**Riok3 – Serine/threonine-protein kinase RIO3 in Rattus norvegicus**

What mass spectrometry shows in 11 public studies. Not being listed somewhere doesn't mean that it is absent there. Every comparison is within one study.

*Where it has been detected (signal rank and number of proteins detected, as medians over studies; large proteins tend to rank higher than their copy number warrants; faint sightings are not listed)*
NR8383 cells — rank 1500 of 6000 (1 study)
INS-1 cells — rank 2500 of 5000 (1 study)
spinal cord — rank 3300 of 6700 (2 studies, 2700 to 3800)
bone marrow mesenchymal stromal cells — rank 3600 of 7300 (1 study)
heart primordium — rank 3800 of 7200 (1 study)
INS-1E cells — rank 4900 of 10000 (1 study)
neurointermediate lobe of pituitary — rank 4100 of 7000 (1 study)
primitive heart tube — rank 4600 of 7100 (1 study)

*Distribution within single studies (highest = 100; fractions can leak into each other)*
fractions of INS-1E cells: cytoplasm 100, whole 43, nucleus 13, membranes 9

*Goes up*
liver microsomal fraction of adult male Wistar rats | morphine (10 mg/kg daily, 10 days) vs saline control | 1.8× (n=3)
rat alveolar macrophage NR8383 cells | iE-DAP (24 h) vs untreated | 2× (n=4)

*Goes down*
angiotumoroids of primary rat breast tumor cells co-cultured with adipose-derived microvascular fragments in low-attachment culture vs spheroids of rat adipose-derived microvascular fragments grown in low-attachment culture | angiotumoroid (tumor cells plus microvascular fragments) vs microvascular fragment spheroid | 1.6× (n=4)
rat RCS chondrosarcoma cells | Torin1 vs untreated, Fam134a knockout | 1.9× (n=4)

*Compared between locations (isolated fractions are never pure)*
Rattus norvegicus INS-1E cells | cytoplasm vs total lysate | 1.8× higher (n=3)
Rattus norvegicus INS-1E cells | membrane fraction vs total lysate | 5.7× lower (n=3)
Rattus norvegicus INS-1E cells | nucleus vs total lysate | 3.4× lower (n=3)